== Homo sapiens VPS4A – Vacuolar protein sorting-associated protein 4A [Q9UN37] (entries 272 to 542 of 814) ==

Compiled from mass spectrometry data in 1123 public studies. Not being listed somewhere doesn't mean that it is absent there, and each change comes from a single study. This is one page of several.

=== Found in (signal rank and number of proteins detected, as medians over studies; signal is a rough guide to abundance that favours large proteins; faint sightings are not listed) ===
- Flp-In T-REx 293 cells | rank 2300 of 8300 (1 study)
- NT2-D1 cells | rank 1800 of 4800 (1 study)
- brainstem | rank 1600 of 4000 (1 study)
- HEK293A cells | rank 1700 of 4400 (1 study)
- colorectal cancer organoids | rank 2000 of 6300 (2 studies, 1700 to 2300)
- thoracic aorta | rank 2100 of 6800 (1 study)
- SET-2 cells | rank 2000 of 5900 (1 study)
- left atrium | rank 1900 of 5300 (1 study)
- 92-1 cells | rank 1400 of 2900 (1 study)
- OCI-AML5 cells | rank 2000 of 5900 (1 study)
- DU145 cells | rank 2000 of 6200 (2 studies, 1700 to 2300)
- frontal cortex | rank 1600 of 3700 (3 studies, 1200 to 1700)
- LM3 cells | rank 1900 of 5300 (1 study)
- heart left ventricle | rank 2100 of 6800 (2 studies, 1900 to 2300)
- patient-derived glioblastoma cells | rank 1700 of 4100 (1 study)
- colorectal adenoma | rank 1900 of 5200 (2 studies, 1600 to 2100)
- iPSC-derived midbrain dopaminergic neurons | rank 2100 of 6800 (2 studies, 2000 to 2300)
- adipocytes | rank 1400 of 3000 (1 study)
- CD4+ T cells | rank 1900 of 5200 (4 studies, 1100 to 3300)
- intervertebral disc | rank 970 of 1400 (1 study)
- CD4+CCR6+ T cells | rank 1800 of 5000 (1 study)
- umbilical vein endothelial cells | rank 1900 of 5400 (5 studies, 1000 to 2700)
- cartilage chondrocytes | rank 1500 of 3100 (1 study)
- HaCaT cells | rank 2200 of 7100 (4 studies, 1800 to 3400)
- bone marrow mesenchymal progenitor cells | rank 1500 of 3500 (1 study)
- monocyte-derived macrophages | rank 2000 of 5700 (7 studies, 830 to 3100)
- UPMD2 cells | rank 1500 of 3200 (1 study)
- SKOV3-IP1 cells | rank 2100 of 6300 (1 study)
- H4 neuroglioma cells | rank 1500 of 3500 (1 study)
- A-498 cells | rank 2300 of 7400 (1 study)
- coronary artery endothelial cells | rank 1800 of 4700 (3 studies, 1300 to 2100)
- KM12C cells | rank 2200 of 6800 (1 study)
- SiHa cells | rank 1000 of 1400 (1 study)
- bone marrow reticulocytes | rank 1100 of 1700 (1 study)
- GAMG cells | rank 2200 of 7000 (2 studies, 1900 to 2500)
- platelets | rank 1600 of 3500 (5 studies, 690 to 2100)
- T47D cells | rank 1700 of 4300 (6 studies, 1000 to 2300)
- HaCaT cells (Homo sapiens with Human alphaherpesvirus 1) | rank 2000 of 5800 (1 study)
- EOL-1 cells | rank 2000 of 5900 (1 study)
- mature monocyte-derived dendritic cells (Homo sapiens with human herpesvirus 1) | rank 1600 of 3800 (1 study)
- KG-1a cells | rank 2100 of 6000 (1 study)
- diffuse intrinsic pontine glioma cells | rank 1500 of 3300 (1 study)
- skin organoid epidermis | rank 2300 of 7100 (1 study)
- BT-474 cells | rank 2100 of 6100 (3 studies, 1800 to 2500)
- ML-2 cells | rank 2000 of 5800 (1 study)
- embryonic stem cells | rank 2300 of 7200 (5 studies, 1100 to 3000)
- IGROV1 cells | rank 1900 of 5200 (1 study)
- lung | rank 2100 of 5800 (5 studies, 1200 to 3500)
- AsPC-1 cells | rank 2000 of 5300 (2 studies, 1200 to 2700)
- KBM-7 cells | rank 2300 of 7500 (1 study)
- 1BR3-hTERT cells | rank 2300 of 7400 (1 study)
- neural progenitor cells | rank 2300 of 7300 (3 studies, 1200 to 2900)
- fibroblasts (Homo sapiens with Murine respirovirus) | rank 2300 of 7300 (1 study)
- A549 cells | rank 2200 of 6300 (26 studies, middle half 1800 to 2500)
- VCaP cells | rank 2200 of 6300 (2 studies, 1400 to 2900)
- KM12SM cells | rank 2200 of 6700 (1 study)
- glioma stem cells | rank 2500 of 8500 (2 studies, 2100 to 2900)
- monocyte-derived mature dendritic cells (Homo sapiens with Human alphaherpesvirus 1) | rank 1700 of 3900 (1 study)
- IMR-90 cells | rank 2400 of 7500 (1 study)
- glioblastoma tumor | rank 1500 of 3100 (1 study)
- A549 cells (Homo sapiens with Influenza B virus) | rank 2000 of 5300 (1 study)
- cholangiocytes | rank 2400 of 7500 (1 study)
- LNCaP cells | rank 2100 of 6000 (7 studies, 1300 to 3100)
- HEL92.1.7 cells | rank 2100 of 5800 (1 study)
- monocytes | rank 1500 of 3000 (3 studies, 800 to 1700)
- endothelial cells | rank 1800 of 4300 (1 study)
- tumor | rank 2200 of 6200 (1 study)
- SUM159PT cells | rank 2100 of 6000 (4 studies, 980 to 2500)
- MCF10A cells | rank 2300 of 7200 (5 studies, 2000 to 3500)
- C3A cells | rank 1600 of 3400 (1 study)
- tear fluid | rank 1500 of 3100 (3 studies, 1400 to 1800)
- olfactory bulb | rank 1400 of 2700 (1 study)
- breast tumor | rank 1900 of 4600 (5 studies, 1100 to 3300)
- iPSC-derived cardiomyocytes | rank 2200 of 6200 (5 studies, 1500 to 3100)
- A1847 cells | rank 1800 of 4400 (1 study)
- CD8+ T cells | rank 1500 of 2800 (2 studies, 1100 to 1800)
- ventricular zone | rank 1400 of 2600 (1 study)
- luminal progenitor cells | rank 2100 of 5800 (1 study)
- brain microvascular endothelial cells | rank 1900 of 4900 (5 studies, 1000 to 2300)
- bone marrow mesenchymal stem cells | rank 2100 of 5500 (2 studies, 1600 to 2500)
- cancer-associated fibroblasts | rank 2300 of 6700 (2 studies, 2200 to 2400)
- midbrain organoids | rank 1800 of 4400 (2 studies, 1200 to 2500)
- MIA PaCa-2 cells | rank 2100 of 5600 (10 studies, middle half 1700 to 2200)
- glioblastoma stem cells | rank 1600 of 3400 (1 study)
- monocytes (Homo sapiens with Zika virus) | rank 1500 of 2800 (1 study)
- cerebellum | rank 1700 of 3700 (5 studies, 1300 to 2300)
- hematopoietic stem cells | rank 1600 of 3500 (1 study)
- HepaRG cells | rank 1300 of 2300 (2 studies, 1100 to 1600)
- OCI-AML2 cells | rank 1900 of 4400 (2 studies, 1300 to 2400)
- HCCLM3 cells | rank 2100 of 5800 (1 study)
- fibroblasts | rank 2300 of 6800 (5 studies, 1400 to 3000)
- monocyte-derived mature dendritic cells (Homo sapiens with Human alphaherpesvirus 2) | rank 1700 of 3900 (1 study)
- iris | rank 1500 of 2800 (1 study)
- HepG2 cells | rank 2200 of 6000 (20 studies, middle half 1800 to 2600)
- iPSC-derived myoblasts | rank 2100 of 5700 (1 study)
- Burkitt lymphoma tumor | rank 2000 of 4900 (1 study)
- Kasumi-1 cells | rank 2000 of 5200 (2 studies, 2000 to 2100)
- colon | rank 1900 of 4300 (5 studies, 1400 to 3100)
- SK-OV-3 cells | rank 1900 of 4400 (4 studies, 1800 to 2400)
- MelJuSo cells | rank 2300 of 6700 (1 study)
- cardiac organoids | rank 2000 of 5200 (2 studies, 1700 to 2400)
- SK-N-BE(2) cells (Homo sapiens with Human alphaherpesvirus 3) | rank 2100 of 5600 (1 study)
- pancreatic tumor | rank 2600 of 8200 (2 studies, 2000 to 3200)
- kidney cortex | rank 1600 of 3100 (3 studies, 480 to 2900)
- THP-1 cells | rank 2200 of 5900 (12 studies, middle half 1900 to 2400)
- N/TERT keratinocytes | rank 1900 of 4700 (1 study)
- kidney organoids | rank 1700 of 3500 (1 study)
- ES-2 cells | rank 2000 of 4800 (1 study)
- PNT1A cells | rank 2100 of 5300 (1 study)
- NBL-S cells | rank 1800 of 3900 (1 study)
- frontal lobe | rank 1600 of 3000 (1 study)
- HT-29 cells | rank 2500 of 7500 (5 studies, 1200 to 3100)
- lung tumor | rank 2000 of 4700 (3 studies, 1600 to 3000)
- dental pulp stem cells | rank 1900 of 4400 (1 study)
- KG-1 cells | rank 2200 of 6000 (1 study)
- leukemic stem/progenitor cells | rank 2500 of 7800 (1 study)
- osteoblasts | rank 2400 of 7100 (1 study)
- mobilized peripheral blood CD34+ cells | rank 2600 of 8300 (1 study)
- myoblasts | rank 1700 of 3400 (1 study)
- trigeminal ganglion | rank 1400 of 2300 (1 study)
- MUTZ-3 cells | rank 1900 of 4200 (1 study)
- CCRF-CEM cells | rank 1800 of 3600 (1 study)
- trophectoderm stem cells | rank 1600 of 3000 (1 study)
- glioblastoma cells | rank 2100 of 5000 (6 studies, 900 to 2300)
- melanoma tumor | rank 1500 of 2700 (1 study)
- mature monocyte-derived dendritic cells (Homo sapiens with human herpesvirus 2) | rank 1800 of 3800 (1 study)
- epidermis of skin equivalent | rank 1800 of 3700 (1 study)
- Merkel cell carcinoma xenograft tumor (Homo sapiens with Mus musculus) | rank 3000 of 11000 (1 study)
- oral squamous cell carcinoma | rank 2000 of 4600 (1 study)
- THP-1 macrophages | rank 2100 of 5200 (8 studies, middle half 1800 to 2300)
- NB1 cells | rank 2700 of 8300 (2 studies, 2500 to 2800)
- HBEC3-KT cells | rank 2000 of 4600 (1 study)
- tumor interstitial fluid | rank 1400 of 2200 (1 study)
- bone marrow plasma cells | rank 2100 of 4900 (2 studies, 1900 to 2200)
- HEK293 Flp-In cells | rank 2700 of 8400 (1 study)
- induced regulatory T cells | rank 1700 of 3500 (1 study)
- H4 cells | rank 2100 of 5100 (1 study)
- JHOC-5 cells | rank 2400 of 6900 (2 studies, 2000 to 2900)
- RS4;11 cells | rank 2300 of 5800 (1 study)
- LM2 cells | rank 2500 of 7400 (1 study)
- OCI-AML3 cells | rank 2100 of 5200 (2 studies, 1800 to 2400)
- 451Lu cells | rank 1900 of 4000 (1 study)
- SK-N-BE(2)-C cells | rank 2000 of 4700 (1 study)
- pleura | rank 2200 of 5500 (1 study)
- exocrine pancreas parenchyma | rank 2300 of 5900 (1 study)
- T-REx-293 cells | rank 2500 of 7100 (2 studies, 2100 to 2900)
- HFFF-TERT fibroblasts | rank 2500 of 6900 (2 studies, 2200 to 2700)
- Panc-1 cells | rank 2400 of 6600 (5 studies, 170 to 3000)
- olfactory mucosa | rank 1700 of 3300 (1 study)
- PL-21 cells | rank 2300 of 5700 (1 study)
- urothelial cells (Homo sapiens with BK polyomavirus) | rank 2600 of 7500 (1 study)
- SW480 cells | rank 2400 of 6700 (8 studies, middle half 2000 to 3000)
- activated CD4+ T cells | rank 1800 of 3400 (1 study)
- proximal tubular epithelial cells | rank 2400 of 6400 (1 study)
- HFFF2 cells (Homo sapiens with Human betaherpesvirus 5) | rank 2500 of 6800 (1 study)
- SW1463 cells | rank 2800 of 8600 (1 study)
- LS174T cells | rank 2100 of 4700 (2 studies, 1800 to 2400)
- breast | rank 2500 of 6600 (2 studies, 1700 to 3200)
- TEX cells | rank 2500 of 6800 (1 study)
- blood neutrophils | rank 1900 of 4100 (5 studies, 700 to 2300)
- high-grade glioma | rank 2000 of 4600 (1 study)
- HSB-2 cells | rank 1700 of 3300 (1 study)
- HFFF-TERT fibroblasts (Homo sapiens with Vaccinia virus) | rank 2500 of 6900 (2 studies, 2200 to 2800)
- placenta | rank 1500 of 2500 (1 study)
- craniopharyngioma | rank 1800 of 3600 (1 study)
- HMC3 cells | rank 2700 of 8100 (2 studies, 2100 to 3400)
- pheochromocytoma cells | rank 1800 of 3600 (1 study)
- SW48 cells | rank 1800 of 3400 (1 study)
- LOUCY cells | rank 1800 of 3600 (1 study)
- PLB-985 cells | rank 2300 of 5900 (1 study)
- cultured adipocytes | rank 2400 of 6000 (1 study)
- MOLT-4 cells | rank 2300 of 5600 (2 studies, 1900 to 2600)
- RPTEC/TERT1 cells | rank 1800 of 3300 (2 studies, 1700 to 1900)
- synovial fibroblasts | rank 2400 of 6000 (1 study)
- colon organoids | rank 2200 of 5400 (2 studies, 2200 to 2300)
- cervical squamous cell carcinoma cells | rank 2400 of 6300 (1 study)
- muscle-tendon tissue | rank 1700 of 3000 (1 study)
- skin fibroblasts | rank 2000 of 4400 (7 studies, 1000 to 2600)
- BeWo b30 cells | rank 1900 of 4000 (1 study)
- UT-7 cells | rank 2300 of 5900 (1 study)
- metastatic pancreatic ductal adenocarcinoma tumor | rank 2600 of 7000 (1 study)
- rectal cancer | rank 1900 of 4000 (1 study)
- HFF-1 cells | rank 2100 of 4700 (4 studies, 1100 to 3100)
- SCC13 cells | rank 2000 of 4400 (1 study)
- MKN45 cells | rank 1500 of 2400 (1 study)
- T24 cells | rank 2300 of 5700 (3 studies, 1200 to 3600)
- intermediate monocytes | rank 2000 of 4100 (1 study)
- low-grade serous ovarian carcinoma cell lines | rank 2300 of 5500 (1 study)
- KARPAS-45 cells | rank 1800 of 3400 (1 study)
- mesangial cells | rank 2600 of 6800 (1 study)
- urinary bladder | rank 2100 of 4600 (1 study)
- occipital cortex | rank 1900 of 3800 (1 study)
- SKM-1 cells | rank 2400 of 6000 (1 study)
- OVCAR-3 cells | rank 2900 of 8700 (2 studies, 1800 to 3900)
- urothelial cells | rank 2700 of 7500 (1 study)
- myoblasts (Homo sapiens with Zika virus) | rank 1800 of 3300 (1 study)
- Caco-2 cells (Homo sapiens with Severe acute respiratory syndrome coronavirus 2) | rank 2200 of 5100 (4 studies, 1200 to 4400)
- CHLA-266 cells | rank 1600 of 2700 (1 study)
- HFFF2 cells | rank 2600 of 6700 (1 study)
- pericytes (Homo sapiens with Human immunodeficiency virus 1 with Severe acute respiratory syndrome coronavirus 2) | rank 2500 of 6500 (1 study)
- DLD-1 cells | rank 2000 of 4200 (8 studies, middle half 1900 to 2600)
- HEL cells | rank 2300 of 5500 (1 study)
- MDA-MB-231 cells | rank 2200 of 4900 (25 studies, middle half 1700 to 2700)
- kidney | rank 2000 of 3900 (5 studies, 840 to 2500)
- Flp-In 293 cells | rank 2800 of 7700 (1 study)
- pericytes (Homo sapiens with Severe acute respiratory syndrome coronavirus 2) | rank 2600 of 6500 (1 study)
- CD4+ CAR-T cells | rank 2300 of 5100 (1 study)
- chronic lymphocytic leukemia cells | rank 2000 of 3800 (3 studies, 1400 to 2200)
- Calu-3 cells (Homo sapiens with Severe acute respiratory syndrome coronavirus 2) | rank 2700 of 7400 (4 studies, 1500 to 4600)
- bone marrow mesenchymal stromal cells | rank 2200 of 4800 (2 studies)
- blastocyst | rank 2400 of 5800 (1 study)
- P12-ICHIKAWA cells | rank 1800 of 3300 (1 study)
- PEER cells | rank 1900 of 3400 (1 study)
- KGN cells | rank 2000 of 4100 (3 studies, 1900 to 2400)
- HK-2 cells (Homo sapiens with Severe acute respiratory syndrome coronavirus 2) | rank 2100 of 4300 (1 study)
- CHME3 cells | rank 2000 of 3800 (1 study)
- Huh7 cells | rank 2700 of 7300 (10 studies, middle half 2100 to 3400)
- SU.86.86 cells | rank 2900 of 7900 (1 study)
- astrocytes | rank 2200 of 4800 (2 studies, 920 to 3500)
- organotypic epidermis | rank 2600 of 6700 (1 study)
- HT-1080 cells | rank 2300 of 5000 (5 studies, 1900 to 2500)
- femoral artery | rank 2000 of 3600 (1 study)
- neuroblastoma cells | rank 2000 of 3800 (1 study)
- telencephalic organoids | rank 2500 of 5900 (1 study)
- COR-L24 cells | rank 3000 of 8500 (1 study)
- HPAC cells | rank 2500 of 6100 (1 study)
- left ventricle | rank 2300 of 5000 (5 studies, 1700 to 3400)
- HFFF-TERT fibroblasts (Homo sapiens with Human betaherpesvirus 5) | rank 2700 of 7000 (2 studies, 2200 to 3300)
- ALL-SIL cells | rank 1900 of 3300 (1 study)
- right atrial appendage | rank 2000 of 3900 (1 study)
- dermal lymphatic endothelial cells | rank 2200 of 4600 (1 study)
- HFF-1 cells (Homo sapiens with Human betaherpesvirus 5) | rank 2300 of 5100 (1 study)
- epidermis | rank 1700 of 2600 (1 study)
- synovial membrane | rank 2700 of 7000 (1 study)
- MKN cells | rank 1500 of 2200 (1 study)
- DKFZ-BT40 cells | rank 2500 of 5600 (1 study)
- NCI-H929 cells | rank 3000 of 8500 (1 study)
- MOLT-16 cells | rank 1900 of 3400 (1 study)
- MOLM-13 cells | rank 2500 of 5800 (3 studies, 1300 to 2900)
- placenta barrier model | rank 2800 of 7000 (1 study)
- U937 cells | rank 2500 of 5800 (5 studies, 1500 to 2700)
- nasal mucosa | rank 2100 of 4000 (1 study)
- PSN1 cells | rank 3200 of 8900 (1 study)
- OCI cells | rank 1800 of 2900 (1 study)
- circulating osteoprogenitor cells | rank 1800 of 2900 (1 study)
- stratum corneum | rank 2000 of 3500 (1 study)
- gastric cancer cell lines | rank 2900 of 7500 (1 study)
- ReN-derived astrocytes | rank 1600 of 2300 (1 study)
- stem cell-derived cardiomyocyte aggregates | rank 2100 of 4000 (1 study)
- SD-1 cells | rank 2600 of 5700 (1 study)
- MCF7-TR cells | rank 1900 of 3100 (1 study)
- iPSC-derived cardiomyocyte differentiation culture | rank 2200 of 4400 (1 study)
- pluripotent stem cells | rank 2600 of 5600 (1 study)
- T cells | rank 2100 of 3900 (6 studies, 1800 to 2400)
- NLF cells | rank 2000 of 3600 (1 study)
- myocardium | rank 1800 of 2800 (1 study)
- AML blasts | rank 2600 of 5800 (2 studies, 2400 to 2800)
- CD34+ bone marrow cells | rank 2200 of 4100 (1 study)
- mammary epithelial and breast cancer cell lines | rank 2300 of 4300 (1 study)
- temporal lobe | rank 2100 of 3800 (1 study)
- Mono-Mac-6 cells | rank 2700 of 6000 (1 study)
- HPNE cells | rank 2400 of 4900 (1 study)
- osteosarcoma cells | rank 2900 of 7100 (1 study)
- NCI-H23 cells | rank 2700 of 6100 (2 studies, 1900 to 3500)
- dermal microvascular endothelial cells | rank 2800 of 6700 (2 studies, 1300 to 4400)
- A673 cells | rank 2700 of 5900 (2 studies, 2000 to 3400)
- SNU-423 cells | rank 2800 of 6600 (1 study)
- Caco-2 cells | rank 2600 of 5700 (4 studies, 1000 to 4600)
- interventricular septum | rank 2600 of 5400 (1 study)
- SK-BR-3 cells | rank 2400 of 4500 (2 studies, 1900 to 2800)
- MDA-MB-468 cells | rank 3300 of 8800 (2 studies, 2700 to 3900)